**At2g47780 (REF/SRPP-like protein At2g47780), Arabidopsis thaliana [O82246]**

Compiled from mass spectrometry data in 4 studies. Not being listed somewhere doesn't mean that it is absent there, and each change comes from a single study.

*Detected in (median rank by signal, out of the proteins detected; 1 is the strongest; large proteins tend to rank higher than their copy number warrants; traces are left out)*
seed | no. 5000 of 7800 (1 study)

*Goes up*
imbibed (48 h) vs after-ripened seeds, monosomal fraction [seeds of Arabidopsis thaliana accession Col-0]: 15x (n=3)
imbibed (48 h) vs freshly harvested seeds, polysomal fraction [seeds of Arabidopsis thaliana accession Col-0]: 14x (n=3)
imbibed (48 h) vs after-ripened seeds, monosomal fraction [seeds of Arabidopsis thaliana accession Cvi-0]: 4.6x (n=3)
lon1-1 mutant vs wild type Col-0 [8-day-old dark-grown seedlings of Arabidopsis thaliana]: 10x (n=3)

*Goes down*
Cvi-0 vs Col-0, imbibed seeds, monosomal fraction [seeds of Arabidopsis thaliana accession Cvi-0 vs seeds of Arabidopsis thaliana accession Col-0]: 4.2x (n=3)
Cvi-0 vs Col-0, imbibed seeds, polysomal fraction [seeds of Arabidopsis thaliana accession Cvi-0 vs seeds of Arabidopsis thaliana accession Col-0]: 7.4x (n=3)
bpg2 mutant with heterozygous uS10c deletion vs wild type [3-day-old Arabidopsis thaliana seedlings]: 1.7x (n=3)